**Ras-related protein Rac1 (Rac1), Drosophila melanogaster [P40792]**

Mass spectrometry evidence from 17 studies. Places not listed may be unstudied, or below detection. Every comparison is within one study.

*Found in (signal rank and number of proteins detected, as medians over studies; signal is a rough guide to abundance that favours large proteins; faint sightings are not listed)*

  head	#400 of 4600 (4 studies, 350 to 1700)
  male accessory gland	#570 of 1500 (1 study)
  female reproductive tract	#620 of 1700 (1 study)
  prepupa	#1300 of 6900 (1 study)
  larva	#1300 of 5100 (2 studies, 1100 to 1500)
  midgut	#980 of 2400 (1 study)
  whole body	#1100 of 3100 (3 studies, 230 to 1600)
  S2R+ cells	#1400 of 4200 (1 study)
  flight muscle	#1100 of 2200 (1 study)
  testis	#2600 of 5700 (1 study)

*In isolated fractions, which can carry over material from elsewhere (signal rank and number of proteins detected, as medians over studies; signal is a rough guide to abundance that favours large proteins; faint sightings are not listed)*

  Kc167 cells, nucleus	#280 of 3600 (1 study)
  S2 cells, lipid droplets	#330 of 4100 (1 study)
  L2-4 cells, membranes	#390 of 3900 (1 study)
  L2-4 cells, final pellet	#450 of 3300 (1 study)
  L2-4 cells, cytoplasm	#520 of 3300 (1 study)
  L2-4 cells, soluble nuclear extract	#620 of 3800 (1 study)
  brain, mitochondria	#460 of 2000 (1 study)
  L2-4 cells, chromatin	#620 of 3400 (1 study)